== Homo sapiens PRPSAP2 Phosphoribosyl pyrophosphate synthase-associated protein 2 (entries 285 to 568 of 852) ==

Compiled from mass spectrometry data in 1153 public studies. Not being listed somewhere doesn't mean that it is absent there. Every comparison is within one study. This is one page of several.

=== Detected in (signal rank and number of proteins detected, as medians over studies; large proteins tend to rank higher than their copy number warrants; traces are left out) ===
- parietal cortex	rank 1400 of 3700 (1 study)
- Burkitt lymphoma tumor	rank 1600 of 4900 (1 study)
- intervertebral disc (Homo sapiens with Mycobacterium tuberculosis)	rank 860 of 1400 (1 study)
- BE(2)-C cells	rank 1700 of 5400 (2 studies, 1300 to 2200)
- HFFF2 cells	rank 1900 of 6700 (1 study)
- PNT1A cells	rank 1700 of 5300 (1 study)
- Calu-3 cells (Homo sapiens with Severe acute respiratory syndrome coronavirus 2)	rank 2000 of 7400 (4 studies, 1200 to 3000)
- Patu-T cells	rank 1200 of 2800 (1 study)
- MNT-1 cells	rank 1800 of 5800 (2 studies, 1300 to 2200)
- A-498 cells	rank 1700 of 5300 (2 studies, 1700 to 1800)
- skin	rank 1700 of 5000 (4 studies, 1100 to 3600)
- T24 cells	rank 1800 of 6100 (2 studies, 1500 to 2100)
- PC-3 cells	rank 1900 of 6400 (9 studies, middle half 1400 to 1900)
- astrocytes	rank 1300 of 3200 (2 studies, 970 to 1700)
- ALL-SIL cells	rank 1400 of 3300 (1 study)
- UT-7 cells	rank 1800 of 5900 (1 study)
- pancreatic stellate cells	rank 1500 of 4200 (1 study)
- GAMG cells	rank 2000 of 7000 (2 studies, 1900 to 2100)
- occipital artery	rank 1500 of 4200 (1 study)
- thoracic aorta	rank 2000 of 6800 (1 study)
- MOLM-13 cells	rank 2100 of 7600 (2 studies)
- JeKo-1 cells	rank 1800 of 5500 (1 study)
- neutrophils	rank 1500 of 4100 (2 studies, 1200 to 1800)
- skin mast cells	rank 1300 of 2900 (1 study)
- HMEC-1 cells	rank 1400 of 3300 (1 study)
- KM12 cells	rank 1800 of 5500 (2 studies, 1700 to 1900)
- A549 cells (Homo sapiens with Influenza B virus)	rank 1800 of 5300 (1 study)
- ovarian tumor	rank 2100 of 7300 (3 studies, 1900 to 2200)
- small airway	rank 1200 of 2600 (1 study)
- SeAx cells	rank 1400 of 3500 (1 study)
- brain microvascular endothelial cells	rank 1700 of 4900 (5 studies, 1600 to 3200)
- iPSC-derived cardiomyocytes	rank 1900 of 6000 (7 studies, 1300 to 2400)
- endothelial cells	rank 1600 of 4300 (1 study)
- BT-20 cells	rank 1900 of 6000 (2 studies)
- cultured cancer cells	rank 2200 of 8300 (1 study)
- NBL-S cells	rank 1500 of 3900 (1 study)
- SW480 cells	rank 2000 of 6700 (8 studies, middle half 1300 to 2400)
- myoblasts	rank 1300 of 2700 (2 studies, 1200 to 1300)
- HK-2 cells	rank 1700 of 4600 (2 studies, 1500 to 1800)
- melanoma	rank 2100 of 7300 (3 studies, 1900 to 2500)
- middle temporal gyrus	rank 1400 of 3200 (1 study)
- IMR-90 cells	rank 2100 of 7500 (1 study)
- MV4-11 cells	rank 2000 of 6300 (6 studies, 1500 to 2600)
- HPNE cells	rank 1700 of 4900 (1 study)
- cholangiocytes	rank 2100 of 7500 (1 study)
- glioma stem cells	rank 2100 of 7000 (3 studies, 1700 to 2200)
- prostate cancer cells	rank 2300 of 8400 (2 studies, 930 to 3600)
- OCI-AML5 cells	rank 1900 of 5900 (1 study)
- RCC4 cells	rank 2000 of 6300 (1 study)
- HSB-2 cells	rank 1400 of 3300 (1 study)
- carotid atherosclerotic plaque	rank 1700 of 4400 (1 study)
- liver metastasis	rank 2100 of 7000 (1 study)
- P12-ICHIKAWA cells	rank 1400 of 3300 (1 study)
- NCI-H2030 cells	rank 2000 of 6500 (2 studies, 1500 to 2500)
- N/TERT keratinocytes	rank 1700 of 4700 (1 study)
- SKM-1 cells	rank 1900 of 6000 (1 study)
- Caco-2 cells	rank 1800 of 4900 (6 studies, 1500 to 3600)
- HCT116 cells	rank 1900 of 5400 (29 studies, middle half 1500 to 2200)
- UM-UC-3 cells	rank 1600 of 4100 (2 studies, 1400 to 1800)
- left ventricle	rank 1800 of 5000 (5 studies, 1700 to 2900)
- NB4 cells	rank 1800 of 4900 (2 studies, 1600 to 1900)
- liver	rank 1800 of 4800 (16 studies, middle half 1300 to 2000)
- infected red blood cells (Plasmodium falciparum with Homo sapiens)	rank 1100 of 1900 (1 study)
- HaCaT cells (Homo sapiens with Human alphaherpesvirus 1)	rank 1900 of 5800 (1 study)
- kidney	rank 1600 of 3900 (5 studies, 970 to 1800)
- tumor	rank 2000 of 6200 (1 study)
- B cells	rank 1400 of 2900 (3 studies, 470 to 2000)
- MOLT-16 cells	rank 1500 of 3400 (1 study)
- WPMY-1 cells	rank 1400 of 3100 (1 study)
- NCI-H1975 cells	rank 1900 of 5500 (2 studies, 1000 to 2700)
- CD34+ bone marrow cells	rank 1600 of 4100 (1 study)
- DLD-1 cells	rank 1700 of 4200 (8 studies, middle half 1600 to 1900)
- vertebra	rank 1900 of 5700 (1 study)
- SaOS-2 cells	rank 2100 of 7000 (1 study)
- GSC456 glioblastoma stem cells	rank 2100 of 7000 (1 study)
- BxPC-3 cells	rank 1500 of 3400 (2 studies)
- Huh7 cells (Homo sapiens with Severe acute respiratory syndrome coronavirus 2)	rank 2000 of 5900 (2 studies, 1900 to 2100)
- activated CD4+ T cells	rank 1500 of 3400 (1 study)
- MEG-01 cells	rank 2200 of 7300 (2 studies, 1700 to 2700)
- MCF7-TR cells	rank 1400 of 3100 (1 study)
- iPSC-derived astrocytes	rank 2100 of 6800 (4 studies, 1600 to 4300)
- MCF10A cells	rank 2200 of 7200 (5 studies, 1500 to 2600)
- paraganglioma	rank 1500 of 3500 (1 study)
- MCF-7 cells	rank 1800 of 4600 (28 studies, middle half 1500 to 2100)
- skull	rank 1700 of 4200 (2 studies)
- MM.1S cells	rank 1900 of 5600 (8 studies, middle half 1600 to 2500)
- iPSC-derived neural stem cells (Homo sapiens with Dengue virus)	rank 1000 of 1500 (1 study)
- adrenal gland	rank 2100 of 6300 (3 studies, 1400 to 2800)
- Caco-2 cells (Homo sapiens with Severe acute respiratory syndrome coronavirus 2)	rank 1900 of 5100 (4 studies, 1100 to 2800)
- MRC-5 cells	rank 1800 of 4700 (2 studies, 1500 to 2100)
- cardiac organoids	rank 1900 of 5200 (2 studies, 1800 to 2000)
- CA1 region of hippocampus	rank 1900 of 5300 (1 study)
- skin organoid epidermis	rank 2200 of 7100 (1 study)
- AML cells	rank 2000 of 6000 (3 studies, 1000 to 3000)
- VCaP cells	rank 2100 of 6300 (2 studies, 2000 to 2200)
- coronary artery endothelial cells	rank 1800 of 4700 (3 studies, 1800 to 2800)
- OV231 cells	rank 2200 of 7200 (1 study)
- CCRF-CEM cells	rank 1600 of 3600 (1 study)
- Panc 10.05 cells	rank 2000 of 5500 (1 study)
- monocyte-derived macrophages	rank 2000 of 5700 (5 studies, 1700 to 2600)
- ventricular zone	rank 1300 of 2600 (1 study)
- colon	rank 1800 of 4400 (6 studies, 970 to 3000)
- SQ20B cells	rank 1500 of 3200 (1 study)
- pelvis	rank 2000 of 5400 (1 study)
- MelJuSo cells	rank 1900 of 5000 (2 studies, 1700 to 2100)
- HCC1937 cells	rank 1700 of 4100 (1 study)
- peripheral blood leukemia cells	rank 2000 of 5600 (3 studies, 1700 to 2100)
- A375 cells	rank 2100 of 5900 (12 studies, middle half 1700 to 2500)
- Huh7 cells	rank 2300 of 7500 (8 studies, middle half 1900 to 2500)
- iPSC-derived microglia	rank 2200 of 6700 (2 studies, 1900 to 2500)
- jejunal mucosa	rank 2200 of 6400 (1 study)
- HUVEC-CS cells	rank 2100 of 5900 (1 study)
- iPSC-derived neural stem cells	rank 1000 of 1500 (1 study)
- bone marrow plasma cells	rank 1700 of 3900 (1 study)
- SK-N-BE(2) cells	rank 2200 of 6600 (2 studies, 1700 to 2700)
- kidney tubules	rank 1900 of 5000 (1 study)
- iPSC-derived neural stem cells (Homo sapiens with Zika virus)	rank 1000 of 1500 (1 study)
- ML-2 cells	rank 2100 of 5800 (1 study)
- Kasumi-1 cells	rank 1800 of 4500 (3 studies, 1600 to 2300)
- SNU-387 cells	rank 2200 of 6300 (2 studies, 1100 to 3200)
- sensorimotor cortex	rank 1500 of 3200 (1 study)
- PEER cells	rank 1600 of 3400 (1 study)
- BT-474 cells	rank 2100 of 5800 (4 studies, 1600 to 2400)
- NLF cells	rank 1600 of 3600 (1 study)
- OVCAR-3 cells	rank 2500 of 8700 (2 studies, 2300 to 2800)
- IMR-32 cells	rank 1500 of 3200 (1 study)
- Ewing sarcoma cells	rank 2300 of 7300 (1 study)
- mesenchymal stem cells	rank 2200 of 6300 (3 studies, 1500 to 2400)
- EOL-1 cells	rank 2100 of 5900 (1 study)
- naive pluripotent stem cells	rank 1800 of 4300 (1 study)
- amygdala	rank 1100 of 1700 (1 study)
- AML blasts	rank 2100 of 5800 (2 studies, 2000 to 2100)
- HT-29 cells	rank 2400 of 7500 (5 studies, 1900 to 3400)
- iPSC-derived neural cells	rank 2500 of 8300 (1 study)
- fibroblasts (Homo sapiens with human cytomegalovirus)	rank 2200 of 6600 (1 study)
- olfactory mucosa	rank 1600 of 3300 (1 study)
- iPSC-derived astrocytes (Homo sapiens with JC polyomavirus)	rank 2400 of 7600 (1 study)
- ARPE-19 cells	rank 2200 of 6600 (2 studies, 1900 to 2500)
- HepG2 cells	rank 2200 of 6200 (19 studies, middle half 1900 to 2800)
- skeletal muscle	rank 1500 of 3100 (8 studies, middle half 1300 to 1800)
- BJ-5ta cells	rank 2200 of 6400 (1 study)
- colorectal adenoma	rank 2000 of 5200 (2 studies, 1900 to 2100)
- SK-MEL-239 cells	rank 1900 of 4700 (1 study)
- SCC61 cells	rank 1600 of 3300 (1 study)
- JSQ-3 cells	rank 1600 of 3300 (1 study)
- adipocytes	rank 1500 of 3000 (1 study)
- HepAD38 cells	rank 1900 of 4400 (1 study)
- organotypic epidermis	rank 2300 of 6700 (1 study)
- temporal cortex	rank 1900 of 4800 (2 studies, 1300 to 2600)
- Caki-1 cells	rank 1300 of 2200 (1 study)
- craniopharyngioma	rank 1700 of 3600 (1 study)
- subcutaneous adipose tissue	rank 1900 of 4800 (2 studies, 1600 to 2300)
- left atrium	rank 2000 of 5300 (1 study)
- RD cells	rank 2500 of 7700 (2 studies, 2100 to 2900)
- cultured breast cell line	rank 2400 of 6900 (1 study)
- MKN cells	rank 1300 of 2200 (1 study)
- keratinocytes	rank 1800 of 4100 (6 studies, 1600 to 2200)
- HUVEC	rank 2300 of 6500 (5 studies, 1600 to 3500)
- U2OS cells	rank 2100 of 5400 (17 studies, middle half 1900 to 2400)
- MRC-5 cells (Homo sapiens with Simian adenovirus Y25 with Severe acute respiratory syndrome coronavirus 2)	rank 2200 of 5900 (1 study)
- H1975 cells	rank 1600 of 3000 (1 study)
- RPE1 cells	rank 1800 of 3800 (4 studies, 1400 to 1900)
- Huh-7 Lunet cells	rank 1500 of 2700 (1 study)
- testis	rank 1800 of 3900 (2 studies, 1200 to 2300)
- KG-1 cells	rank 2200 of 6000 (1 study)
- THP-1 cells	rank 2200 of 5900 (12 studies, middle half 1900 to 2700)
- placenta barrier model	rank 2400 of 7000 (1 study)
- 1BR3-hTERT cells	rank 2500 of 7400 (1 study)
- iPSC-derived macrophages	rank 1900 of 4500 (4 studies, 1300 to 2500)
- left ventricle myocardium	rank 1500 of 2700 (2 studies, 1400 to 1700)
- SK-MEL-28 cells	rank 2400 of 7000 (2 studies, 1900 to 3000)
- MDA-MB-231-LM2 cells	rank 2200 of 5600 (1 study)
- right atrial appendage	rank 1800 of 3900 (1 study)
- pancreatic duct-like organoids	rank 2100 of 5200 (2 studies, 2000 to 2200)
- heart	rank 1700 of 3500 (4 studies, 1100 to 1800)
- heart left ventricle	rank 2400 of 6800 (2 studies, 2200 to 2600)
- LX-2 cells	rank 2500 of 7300 (2 studies, 1800 to 3200)
- lung tumor	rank 2000 of 4700 (5 studies, 1300 to 3800)
- pancreatic tumor	rank 2700 of 8200 (2 studies, 2100 to 3200)
- nasal epithelium ALI culture	rank 1900 of 4300 (1 study)
- embryoid bodies	rank 2500 of 7200 (1 study)
- nasal epithelium ALI culture (Homo sapiens with Severe acute respiratory syndrome coronavirus 2)	rank 1900 of 4300 (1 study)
- right atrium	rank 2100 of 5200 (2 studies, 2000 to 2300)
- blood neutrophils	rank 1900 of 4000 (7 studies, 1200 to 2100)
- kidney tubular epithelial cells	rank 2800 of 9200 (1 study)
- CD8+ T cell clones	rank 1600 of 2800 (1 study)
- A1847 cells	rank 2000 of 4400 (1 study)
- mesangial cells	rank 2400 of 6800 (1 study)
- MDA-MB-231 cells	rank 2100 of 4900 (30 studies, middle half 1700 to 2500)
- occipital cortex	rank 1800 of 3800 (1 study)
- lung	rank 1600 of 3000 (6 studies, 1300 to 2600)
- SW1990 cells	rank 2500 of 7000 (1 study)
- thyroid gland	rank 1900 of 4100 (2 studies, 1900 to 2000)
- meninges	rank 1600 of 2800 (2 studies, 1200 to 2000)
- BT-549 cells	rank 2300 of 5900 (4 studies, 1300 to 3000)
- Caki-2 cells	rank 1700 of 3300 (1 study)
- Huh7 cells (Homo sapiens with MERS coronavirus)	rank 2500 of 6900 (1 study)
- kidney cortex	rank 2000 of 4600 (2 studies, 1900 to 2100)
- HPAC cells	rank 2300 of 6100 (1 study)
- NB1 cells	rank 2700 of 8300 (2 studies, 1600 to 3900)
- oral squamous cell carcinoma	rank 2000 of 4600 (1 study)
- dorsolateral prefrontal cortex	rank 1600 of 2800 (1 study)
- C1R cells	rank 1400 of 2200 (1 study)
- Huh7 cells (Homo sapiens with SARS coronavirus)	rank 2400 of 6500 (1 study)
- endometrium	rank 1900 of 4000 (1 study)
- hTERT RPE-1 cells	rank 2600 of 7100 (3 studies, 1500 to 2900)
- muscle-tendon tissue	rank 1700 of 3000 (1 study)
- colon mucosa	rank 2000 of 4200 (3 studies, 1700 to 2000)
- HEL92.1.7 cells	rank 2300 of 5800 (1 study)
- 1321N1 cells	rank 3200 of 11000 (1 study)
- Panc-1 cells	rank 2400 of 6200 (6 studies, 1400 to 3000)
- limbal epithelial stem cells	rank 1900 of 4100 (1 study)
- granulosa cells	rank 1900 of 4000 (4 studies, 1400 to 2300)
- low-grade serous ovarian carcinoma cell lines	rank 2300 of 5500 (1 study)
- AGS cells	rank 2200 of 5300 (3 studies, 1600 to 2500)
- PL-21 cells	rank 2300 of 5700 (1 study)
- triple-negative breast cancer cells	rank 1500 of 2300 (1 study)
- exocrine pancreas	rank 2300 of 5800 (2 studies, 1600 to 3100)
- breast tumor	rank 2000 of 4500 (4 studies, 1600 to 2600)
- EGI-1 cells	rank 2300 of 5800 (1 study)
- HFFF-TERT fibroblasts	rank 2500 of 6900 (2 studies, 1800 to 3300)
- RPMI-8226 cells	rank 2400 of 6200 (2 studies, 1800 to 3000)
- prostate cancer organoids	rank 2600 of 7100 (1 study)
- tear fluid	rank 1700 of 3100 (4 studies, 1100 to 2100)
- head and neck squamous cell carcinoma tumor	rank 3000 of 9200 (1 study)
- hepatocytes	rank 2000 of 4100 (7 studies, 1500 to 2700)
- hepatic progenitor cells	rank 1800 of 3400 (1 study)
- SCaBER cells	rank 2300 of 5400 (1 study)
- iris	rank 1600 of 2800 (1 study)
- SW480 and SW620 cells	rank 1900 of 3700 (1 study)
- skull bone marrow	rank 2000 of 4300 (1 study)
- prostate tumor orthograft (Homo sapiens with Mus musculus)	rank 1600 of 2700 (1 study)
- AsPC-1 cells	rank 2300 of 5300 (2 studies, 1600 to 2900)
- mature monocyte-derived dendritic cells (Homo sapiens with human herpesvirus 2)	rank 1900 of 3800 (1 study)
- HGEK-16 gingival keratinocytes (Homo sapiens with Aggregatibacter aphrophilus with Aggregatibacter actinomycetemcomitans)	rank 1800 of 3300 (1 study)
- sonicate fluid	rank 1600 of 2700 (1 study)
- KG-1a cells	rank 2400 of 6000 (1 study)
- circulating osteoprogenitor cells	rank 1700 of 2900 (1 study)
- H4 cells	rank 2300 of 5100 (1 study)
- RERF-LC-KJ cells	rank 1800 of 3300 (1 study)
- HepaRG cells	rank 1500 of 2200 (2 studies, 1400 to 1600)
- TEX cells	rank 2600 of 6800 (1 study)
- peripheral blood AML blasts	rank 2400 of 5500 (1 study)
- MM6 cells	rank 2400 of 5900 (1 study)
- cortical plate	rank 1600 of 2600 (1 study)
- HFFF-TERT fibroblasts (Homo sapiens with Vaccinia virus)	rank 2700 of 6900 (2 studies, 1900 to 3400)
- U1 cells (Homo sapiens with Human immunodeficiency virus 1)	rank 2600 of 6400 (1 study)
- HGEK-16 gingival keratinocytes	rank 1800 of 3100 (1 study)
- pheochromocytoma cells	rank 1900 of 3600 (1 study)
- trophectoderm stem cells	rank 1800 of 3000 (1 study)
- acute myeloid leukemia cells	rank 2100 of 4300 (1 study)
- kidney tubulointerstitium	rank 2700 of 6800 (1 study)
- ECRF24 cells	rank 1900 of 3300 (1 study)
- 92-1 cells	rank 1700 of 2900 (1 study)
- MDA-MB-415 cells	rank 2000 of 4000 (1 study)
- ACHN cells	rank 1900 of 3400 (1 study)
- Mono-Mac-6 cells	rank 2500 of 6000 (1 study)
- MD55A3 cells	rank 2800 of 7700 (1 study)
- SK-BR-3 cells	rank 2400 of 5700 (2 studies, 1900 to 2900)
- SNU-C5 cells (Homo sapiens with Escherichia coli)	rank 3100 of 9100 (1 study)
- U937 cells	rank 2400 of 5400 (6 studies, 1600 to 3800)
- hematopoietic stem cells	rank 1900 of 3500 (1 study)
- epithelial cells	rank 1700 of 2900 (1 study)
- myotubes	rank 1900 of 3500 (2 studies, 1400 to 2500)
- SCC13 cells	rank 2200 of 4400 (1 study)
- cardiac microtissue	rank 1900 of 3300 (1 study)
- ileum	rank 1900 of 3500 (1 study)
- honeycomb cyst airway	rank 1900 of 3500 (1 study)
- tumor pericytes	rank 2400 of 5600 (1 study)
- cardiac fibroblasts	rank 2100 of 3900 (1 study)
- HGEK-16 gingival keratinocytes (Homo sapiens with Aggregatibacter aphrophilus)	rank 1900 of 3300 (1 study)
- Calu-3 cells	rank 2800 of 7400 (2 studies, 2100 to 3500)
- UPMD2 cells	rank 1800 of 3200 (1 study)
- hepatocyte spheroids	rank 2000 of 3700 (1 study)
- mature monocyte-derived dendritic cells (Homo sapiens with human herpesvirus 1)	rank 2000 of 3800 (1 study)
- A375R cells	rank 2500 of 5600 (1 study)
- skin-derived mast cells	rank 2100 of 4100 (1 study)
- colon submucosa/wall	rank 1800 of 3000 (1 study)
- podocytes	rank 1700 of 2700 (2 studies, 1500 to 1900)
- ABC-1 cells	rank 1900 of 3300 (1 study)
- differentiated neural progenitor cells	rank 2600 of 5900 (1 study)
- pelvis bone marrow	rank 2500 of 5500 (1 study)
- dermal microvascular endothelial cells	rank 2700 of 6700 (2 studies, 1900 to 3600)
- A431 cells	rank 3000 of 7900 (3 studies, 2800 to 3800)